**PICK1 – PRKCA-binding protein, Homo sapiens**

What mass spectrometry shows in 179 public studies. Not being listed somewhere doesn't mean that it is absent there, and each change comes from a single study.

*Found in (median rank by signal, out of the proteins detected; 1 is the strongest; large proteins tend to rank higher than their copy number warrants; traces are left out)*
  seminal vesicle | rank 400 of 1800 (1 study)
  LS180 cells | rank 1300 of 11000 (1 study)
  white matter | rank 1400 of 6900 (1 study)
  colorectal tumor | rank 1800 of 8000 (2 studies, 1100 to 2400)
  perirhinal cortex | rank 1700 of 4900 (1 study)
  entorhinal cortex | rank 1600 of 4800 (1 study)
  substantia nigra | rank 1700 of 5200 (1 study)
  CA1 region of hippocampus | rank 1700 of 5300 (1 study)
  parietal cortex | rank 1500 of 3700 (1 study)
  prefrontal cortex | rank 2300 of 8500 (1 study)
  hippocampus | rank 1700 of 4200 (3 studies, 1700 to 2800)
  temporal cortex | rank 1900 of 4800 (2 studies, 1800 to 2000)
  NCI-H660 cells | rank 2700 of 9500 (1 study)
  sperm | rank 2000 of 5000 (4 studies, 1500 to 3200)
  DAOY cells | rank 2200 of 5900 (2 studies, 100 to 4300)
  temporal lobe | rank 1800 of 3800 (1 study)
  brain | rank 2000 of 4700 (3 studies, 1800 to 2500)
  hippocampal graft (Homo sapiens with Mus musculus) | rank 2600 of 7600 (1 study)
  colorectal cancer organoids | rank 2400 of 6400 (1 study)
  adrenal gland | rank 2400 of 6300 (1 study)
  cerebral cortex | rank 2200 of 5500 (4 studies, 1600 to 3200)
  dentate gyrus | rank 2100 of 4900 (1 study)
  frontal cortex | rank 2200 of 5300 (2 studies, 1500 to 2900)
  occipital cortex | rank 1900 of 3800 (1 study)
  heart left ventricle | rank 2600 of 6800 (2 studies, 2200 to 2900)
  iPSC-derived cortical neurons | rank 2100 of 4600 (1 study)
  MAST109 cells | rank 3000 of 8700 (1 study)
  iPSC-derived dopaminergic neurons | rank 3000 of 8800 (1 study)
  SK-BR-3 cells | rank 2400 of 5600 (1 study)
  pancreatic islets | rank 2800 of 6900 (1 study)
  T47D cells | rank 2700 of 6200 (2 studies, 1800 to 3600)
  premotor cortex | rank 2100 of 3700 (1 study)
  colorectal adenoma | rank 2500 of 5200 (2 studies, 1700 to 3400)
  brain organoids (Homo sapiens with Oropouche virus) | rank 2600 of 5200 (1 study)
  prostate cancer organoids | rank 3100 of 7100 (1 study)
  breast tumor | rank 3000 of 6700 (1 study)
  Huh7 cells | rank 3800 of 11000 (1 study)
  induced neurons | rank 3200 of 7600 (3 studies, 2100 to 4300)
  MM.1S cells | rank 3100 of 6800 (2 studies, 1700 to 4600)
  OE33 cells | rank 2800 of 5500 (1 study)
  left ventricle | rank 3000 of 6200 (3 studies, 3000 to 4300)
  right atrium | rank 2800 of 5200 (2 studies, 2600 to 3000)
  exocrine pancreas | rank 3200 of 6700 (1 study)
  SW480 cells | rank 3600 of 8500 (3 studies, 280 to 5000)
  cerebellum | rank 2500 of 3900 (1 study)
  myocardium | rank 3100 of 6000 (1 study)
  pancreatic neuroendocrine neoplasm | rank 3400 of 7000 (1 study)
  transplanted colon organoids | rank 2800 of 4700 (1 study)
  Mast97 cells | rank 3800 of 8700 (1 study)
  SUM159PT cells | rank 3000 of 5600 (1 study)
  MDA-MB-231-LM2 cells | rank 3100 of 5600 (1 study)
  bronchoalveolar lavage fluid | rank 2800 of 4600 (1 study)
  left atrium | rank 3000 of 5300 (1 study)
  NB1 cells | rank 3800 of 8300 (2 studies, 3000 to 4600)
  colon goblet cells | rank 3500 of 6800 (1 study)
  patient-derived tumoroids | rank 3600 of 6600 (1 study)
  SK-N-BE(2)-C cells | rank 3000 of 4700 (1 study)
  Calu-3 cells (Homo sapiens with Severe acute respiratory syndrome coronavirus 2) | rank 3800 of 7500 (2 studies, 3400 to 4300)
  BT-474 cells | rank 3400 of 6100 (3 studies, 910 to 3500)
  MFM223 and MDA-MB-231 cells | rank 3700 of 6900 (1 study)
  colon organoids | rank 3900 of 7500 (1 study)
  iPSC-derived midbrain dopaminergic neurons | rank 3700 of 6800 (2 studies, 3000 to 4500)
  TT cells | rank 4100 of 8100 (1 study)
  SH-SY5Y cells | rank 4100 of 8000 (10 studies, middle half 3200 to 4700)
  cortical organoids | rank 3600 of 6100 (1 study)
  SK-N-BE(2) cells | rank 3800 of 6600 (2 studies, 3700 to 3800)
  COR-L24 cells | rank 4300 of 8500 (1 study)
  KCNR cells | rank 4400 of 8700 (1 study)
  pancreatic stroma | rank 3500 of 5300 (1 study)
  germinal vesicle oocytes | rank 3700 of 6000 (1 study)
  exocrine pancreas parenchyma | rank 3700 of 5900 (1 study)
  embryonic stem cells | rank 4600 of 9000 (3 studies, 4100 to 5800)
  LNCaP AI cells | rank 4000 of 6700 (1 study)
  HT-29 cells | rank 4700 of 9100 (3 studies, 4000 to 5000)
  LNCaP cells | rank 3900 of 6400 (4 studies, 2800 to 4400)
  HCT116 cells | rank 4700 of 9000 (3 studies, 3200 to 6300)
  hESC-derived organoids | rank 4200 of 7200 (1 study)
  THP-1 macrophages (Homo sapiens with Vaccinia virus) | rank 4200 of 7200 (1 study)
  medulloblastoma | rank 4500 of 8200 (1 study)
  THP-1 macrophages | rank 4200 of 7100 (1 study)
  cardiac organoids | rank 4100 of 6600 (1 study)
  medulloblastoma tumor | rank 4600 of 8300 (1 study)
  DLD-1 cells | rank 4800 of 8900 (3 studies, 3200 to 5200)
  MDA-MB-468 cells | rank 4200 of 6700 (3 studies, 1400 to 4500)
  iPSC-derived neurons | rank 4200 of 6900 (3 studies, 2600 to 4500)
  VCaP cells | rank 4300 of 7100 (1 study)
  2-cell embryo | rank 4100 of 6100 (1 study)
  BE(2)-C cells | rank 4500 of 7400 (1 study)
  MCF-7 cells | rank 4600 of 7800 (10 studies, middle half 4200 to 5000)
  testis | rank 4000 of 5700 (1 study)
  H441 cells | rank 4600 of 7600 (1 study)
  iPSC-derived cardiomyocytes | rank 4300 of 6500 (3 studies, 3900 to 7400)
  embryoid bodies | rank 5300 of 9500 (1 study)
  prostate cancer cells | rank 5300 of 9600 (1 study)
  A549 cells | rank 4900 of 8100 (3 studies, 4800 to 5800)
  MCF7 and T47D cells | rank 4700 of 7400 (1 study)
  K562 cells | rank 4800 of 7700 (3 studies, 4000 to 5000)
  HEK293 cells | rank 5100 of 8700 (4 studies, 4900 to 6100)
  kidney tubular epithelial cells | rank 5300 of 9200 (1 study)
  NCI-H1568 cells | rank 4700 of 7200 (1 study)
  induced pluripotent stem cells | rank 5000 of 8000 (6 studies, 3700 to 5500)
  foreskin fibroblasts | rank 5400 of 9000 (1 study)
  urothelial cells (Homo sapiens with BK polyomavirus) | rank 4900 of 7500 (1 study)
  cerebral organoids | rank 4900 of 7300 (2 studies, 4400 to 5300)
  endothelial colony forming cells | rank 5200 of 8300 (1 study)
  HEK293T cells | rank 5200 of 8300 (6 studies, 3800 to 6900)
  urothelial cells | rank 5000 of 7500 (1 study)
  MCF10A cells | rank 5000 of 7300 (3 studies, 2500 to 5600)
  skin organoid epidermis | rank 4900 of 7100 (1 study)
  SW1463 cells | rank 5400 of 8600 (1 study)
  JJN-3 cells | rank 5400 of 8400 (1 study)
  SNU-C5 cells (Homo sapiens with Escherichia coli) | rank 5600 of 9100 (1 study)
  lung | rank 5900 of 9800 (2 studies)
  SNU-C5 cells | rank 5400 of 8000 (1 study)
  mobilized peripheral blood CD34+ cells | rank 5500 of 8300 (1 study)
  Flp-In T-REx 293 cells | rank 5600 of 8300 (1 study)
  iPSC-derived neural cells | rank 5700 of 8300 (1 study)
  trophectoderm-like cells | rank 6000 of 8600 (1 study)
  SK-MEL-28 cells | rank 6700 of 11000 (1 study)
  T-REx-293 cells | rank 6200 of 8900 (1 study)

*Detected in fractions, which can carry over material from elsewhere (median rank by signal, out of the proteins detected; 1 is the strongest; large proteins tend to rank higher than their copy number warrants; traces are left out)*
  brain white matter, myelin | rank 800 of 4600 (1 study)
  metastatic melanoma tissue, extracellular vesicles | rank 1200 of 6000 (1 study)
  cerebral cortex, synaptoneurosomes | rank 1400 of 5400 (1 study)

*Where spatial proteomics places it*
  cytosol | NCI-H1568 cells, NCI-H2009 cells, HEK293 cells
  cytosol, including cytoskeleton | MCF7 cells, NCI-H322 cells

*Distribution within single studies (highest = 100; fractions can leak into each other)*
  stomach cancer cell lines 100, prostate cancer cell lines 89, large intestine cancer cell lines 86, soft tissue cancer cell lines 69, down to thyroid cancer cells 14
  SK-BR-3 cells 100, LCC2 cells 85, MCF7 cells 81, HCC1187 cells 68, down to HCC1569 cells 38
  HCC1419 cells 100, T47D cells 81, MCF7 cells 80, HCC1143 cells 54, down to CAL-51 cells 40
  MDA-MB-453 cells 100, MDA-MB-468 cells 85, SUM185PE cells 83, HCC2157 cells 60, down to BT-549 cells 33
  embryonic stem cells 100, embryoid bodies 78, foreskin fibroblasts 44
  TT cells 100, COR-L24 cells 88, SU.86.86 cells 12, KYSE-270 cells 2
  HEK293T cells 100, Jurkat cells 21, SK-N-AS cells 18, CAL-33 cells 18

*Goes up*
  22Rv1 prostate cancer cells vs benign RWPE-1 cells, both in MEM, in human 22Rv1 prostate cancer cells vs human RWPE-1 benign prostate epithelial cells: 2.7-fold (n=3)
  triple-negative breast tumor vs matched adjacent non-tumor tissue, in surgically resected breast tissue from patients with triple-negative breast cancer: 3.7-fold (n=9)
  SARS-CoV-2 infection (24 h) vs mock, in human Calu-3 cells: 1.6-fold (n=3)
  cortical organoids (IDMA medium) vs undifferentiated iPSCs, in 10-week cortical organoids differentiated from human induced pluripotent stem cells vs human induced pluripotent stem cells (UCLiOO017-A-1 line): 2.7-fold (n=3)
  cortical organoids (BrainPhys medium) vs undifferentiated iPSCs, in 10-week cortical organoids differentiated from human induced pluripotent stem cells vs human induced pluripotent stem cells (UCLiOO017-A-1 line): 3.9-fold (n=3)
  AOX expression in COX6B1 knockout vs COX6B1 knockout, in human HEK293 cells: 1.8-fold (n=3)
  8 uM Bortezomib (4 h) vs untreated, senescent cells, in human IMR90 lung fibroblasts: 1.5-fold (n=4)
  9 days of differentiation vs undifferentiated iPSCs, in human iPSC-derived NGN2-induced glial-free excitatory neurons (igNeurons) differentiated from iPSCs: 1.9-fold (n=3)
  day 40 neurons vs undifferentiated iPSCs, in human iPSC-derived NGN2-induced glial-free excitatory neurons (igNeurons) differentiated from iPSCs: 3.3-fold (n=3)
  day 7 of neuronal induction vs undifferentiated iPSCs, in human iPSC-derived cells carrying doxycycline-inducible NGN2, cultured feeder-free: 4-fold (n=3)
  day 14 of neuronal induction vs undifferentiated iPSCs, in human iPSC-derived cells carrying doxycycline-inducible NGN2, cultured feeder-free: 5.8-fold (n=3)
  iPSC 201B7 vs parental dermal fibroblasts, in human induced pluripotent stem cells 201B7 vs human dermal fibroblasts HDF1388 in culture: quantified only in iPSC (n=3)
  day 60 vs day 5 of maturation, cTnC D65A mutant, in human iPSC-derived cardiomyocytes: 3.1-fold (n=3)
  day 14 of neuronal differentiation vs undifferentiated iPSCs, in human KOLF2.1J iPSCs differentiated into neurons in culture: 1.8-fold (n=5)
  day 21 of neuronal differentiation vs undifferentiated iPSCs, in human KOLF2.1J iPSCs differentiated into neurons in culture: 2.5-fold (n=5)
  day 28 of neuronal differentiation vs undifferentiated iPSCs, in human KOLF2.1J iPSCs differentiated into neurons in culture: 2.7-fold (n=5)
  LIN28A overexpression vs empty vector, in human K562 cells stably transduced with a lentiviral vector: 1.3-fold (n=3)
  LNCaP prostate cancer cells vs benign RWPE-1 cells, both in MEM, in human LNCaP prostate cancer cells vs human RWPE-1 benign prostate epithelial cells: 3.2-fold (n=3)
  10 nM R1881 vs ethanol vehicle, in human LNCaP cells grown in charcoal-stripped serum medium: 1.6-fold (n=3)
  long-term estrogen-deprived (LTED) vs parental, both serum-starved and unstimulated, in human MCF7 breast cancer cells: 2.3-fold (n=3)
  long-term estrogen-deprived (LTED) cells in their own estrogen-free medium vs parental cells in normal medium, in human MCF7 breast cancer cells: 2.5-fold (n=3)
  tamoxifen-resistant (TAMR) cells with 4-hydroxytamoxifen vs parental cells in normal medium, in human MCF7 breast cancer cells: 1.5-fold (n=3)
  long-term estrogen deprivation vs parental regular medium, in human MCF7 breast cancer cells: 2.8-fold (n=3)
  day 8 vs day 0 of neuronal induction, 2D culture, in human ReNcell neural stem cells differentiated into neurons: 1.8-fold (n=2)
  day 18 vs day 0 of neuronal induction, 2D culture, in human ReNcell neural stem cells differentiated into neurons: 1.6-fold (n=2)
  day 18 vs day 0 of neuronal induction, 3D culture, in human ReNcell neural stem cells differentiated into neurons: 1.7-fold (n=2)
  differentiated vs undifferentiated, wild type, in human SH-SY5Y neuroblastoma cells: 1.6-fold (n=3)
  differentiation for 10 days vs undifferentiated, wild type, in human SH-SY5Y neuroblastoma cells: 1.6-fold (n=3)
  day 90 vs day 60, in intact dorsal forebrain-enriched telencephalic organoids grown from human H9 embryonic stem cells: 1.7-fold (n=3)
  2% DMSO vs N2B27 medium without DMSO, in human naive pluripotent stem cells differentiated in 2D culture toward trophectoderm: 1.5-fold
  reconditioning with whole blood vs decellularized, in tissue-engineered human veins: 1.7-fold (n=15)

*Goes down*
  adrenocortical tumour vs normal adrenal tissue, in adrenal gland tissue from children: 1.5-fold (n=32)
  c9+FTLD-TDP vs healthy control, in brain tissue from human donors: 3.2-fold (n=10)
  embryoid body differentiation vs undifferentiated stem cells, in embryoid bodies differentiated from human H9 embryonic stem cells vs human H9 embryonic stem cells: 1.4-fold (n=3)
  invasive carcinoma vs FOXJ1-negative epithelium, in laser-microdissected epithelial cells from human fallopian tube lesions and high-grade serous carcinoma: 2.4-fold (n=6)
  cerebral amyloid angiopathy vs non-demented controls (Braak 0-3), in frontal cortex tissue homogenates from human donors: 2.5-fold (n=5)
  5 µM FRB44 vs untreated, in patient-derived GNS166 glioma stem cells cultured as adherent neural stem cell cultures: 1.6-fold (n=4)
  Inflachromene (5 days) vs untreated, in proliferative early-passage human IMR90 lung fibroblasts: 1.8-fold (n=3)
  day 2 vs day 0 of neuronal differentiation, in H9 human embryonic stem cells differentiating into induced neurons by NGN2 induction: 1.6-fold (n=2)
  day 4 vs day 0 of neuronal differentiation, in H9 human embryonic stem cells differentiating into induced neurons by NGN2 induction: 1.8-fold (n=2)
  day 6 vs day 0 of neuronal differentiation, in H9 human embryonic stem cells differentiating into induced neurons by NGN2 induction: 1.7-fold (n=2)
  day 8 vs day 0 of neuronal differentiation, in H9 human embryonic stem cells differentiating into induced neurons by NGN2 induction: 1.6-fold (n=2); this study has 2 more such comparisons
  passage 0 vs day 17 of differentiation, in human induced pluripotent stem cells differentiated into keratinocytes in culture: 2-fold (n=5)
  day 3 of neuronal differentiation vs undifferentiated iPSCs, in human KOLF2.1J iPSCs differentiated into neurons in culture: 3.1-fold (n=5)
  day 7 of neuronal differentiation vs undifferentiated iPSCs, in human KOLF2.1J iPSCs differentiated into neurons in culture: 1.6-fold (n=5)
  day 4 of differentiation vs day 0 iPSCs, in human Ff-I01 iPSCs differentiated into hepatocyte-like cells in 2D culture: 2.1-fold (n=2)
  day 7 of differentiation vs day 0 iPSCs, in human Ff-I01 iPSCs differentiated into hepatocyte-like cells in 2D culture: 1.9-fold (n=3)
  day 11 of differentiation vs day 0 iPSCs, in human Ff-I01 iPSCs differentiated into hepatocyte-like cells in 2D culture: 1.5-fold (n=3)
  day 13 of differentiation vs day 0 iPSCs, in human Ff-I01 iPSCs differentiated into hepatocyte-like cells in 2D culture: 1.6-fold (n=3)
  ATP6V1E1 knockdown vs non-targeting control, in lysosomes isolated by Lyso-IP from human K562 CRISPRi cells (total lysosomal extract): 1.6-fold (n=3)
  squamous cell carcinoma vs adenocarcinoma, in early-stage non-small cell lung cancer tumours: 1.4-fold (n=32)
  IFN-γ (24 h) vs no IFN-γ, both with PTP4A1 siRNA, in human NCI-H1944 lung adenocarcinoma cells: 1.3-fold (n=3)
  IFN-γ (48 h) vs no IFN-γ, both with PTP4A1 siRNA, in human NCI-H1944 lung adenocarcinoma cells: 1.4-fold (n=3)
  5 uM brequinar (24 h) vs DMSO, in human PaTu-8988T pancreatic cancer cells: 1.4-fold (n=3)
  JNJ-64619178 plus indisulam (96 h) vs DMSO, in human PSN1 pancreatic cancer cells: 1.6-fold (n=8)
  retinoic acid in 10% FBS for 6 days vs undifferentiated, in human SH-SY5Y neuroblastoma cells: 1.7-fold (n=3)
  retinoic acid then retinoic acid plus TPA in 10% FBS for 6 days vs undifferentiated, in human SH-SY5Y neuroblastoma cells: 1.7-fold (n=3)
  MPP8 knockout vs non-targeting control, in human SK-N-BE2 neuroblastoma cells expressing Cas9: quantified only in NTC control (n=3)
  SW620 vs SW480 cells, in human SW620 colorectal adenocarcinoma cells vs human SW480 colorectal adenocarcinoma cells: 1.8-fold (n=3)
  TBXT-inhibiting DARPin D4 vs control DARPin E3_5, both with non-targeting sgRNA, in human UM-Chor1 chordoma cells expressing Cas9: 1.9-fold (n=3)

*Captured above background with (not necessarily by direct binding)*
  GST-Spike tail (1237-1273) pull-down vs GST alone, in glutathione-Sepharose pull-downs from human 293T cell lysate: quantified only in Full tail (n=3)

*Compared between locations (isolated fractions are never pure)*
  density fraction 4 (endo-lysosomal-enriched EVs) vs fraction 1 (plasma membrane-enriched EVs), in extracellular vesicles isolated by density gradient from postmortem brain tissue of individuals with Alzheimer's disease: 4.3-fold higher (n=8)
  density fraction 8 vs fraction 1, in extracellular vesicles isolated by density gradient from postmortem brain tissue of individuals with Alzheimer's disease: 8.2-fold higher (n=5)
  foreskin fibroblasts vs H9 embryonic stem cells, in Homo sapiens: 1.7-fold lower (n=3)
  foreskin fibroblasts vs HS980 embryonic stem cells, in Homo sapiens: 2.3-fold lower (n=3)